Title: TNNI1 Troponin I, cardiac muscle in Sus scrofa

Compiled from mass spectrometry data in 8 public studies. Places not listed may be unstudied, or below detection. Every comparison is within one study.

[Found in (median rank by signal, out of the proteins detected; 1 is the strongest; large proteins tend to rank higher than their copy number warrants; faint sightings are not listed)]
• longissimus dorsi muscle | no. 44 of 5100 (1 study)
• skeletal muscle | no. 60 of 1900 (2 studies, 58 to 61)
• fermented sausage (Sus scrofa with Lactococcus lactis) | no. 94 of 1900 (1 study)
• skeletal muscle | no. 89 of 780 (1 study)
• left atrium | no. 270 of 5200 (1 study)
• right atrium | no. 320 of 5200 (1 study)
• vocal fold | no. 350 of 1600 (1 study)
• right ventricle | no. 890 of 5000 (1 study)
• left ventricle | no. 2400 of 5000 (1 study)

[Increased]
• 6 months vs 0 months old, large-body Lijiang pigs, in longissimus dorsi muscle of large-body Lijiang pigs: 3.9× (n=3)
• 6 months vs 0 months old, small-body Lijiang pigs, in longissimus dorsi muscle of small-body Lijiang pigs: 1.8× (n=3)
• storage at 4 C for 15 days vs fresh, in exudate from pork longissimus lumborum muscle, peptides below 10 kDa: 2.5× (n=3)

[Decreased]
• Duchenne muscular dystrophy model (DMD exon 52 deletion) vs wild type, in skeletal muscle (tibialis cranialis) of 3.5-month-old pigs: 4.5× (n=3)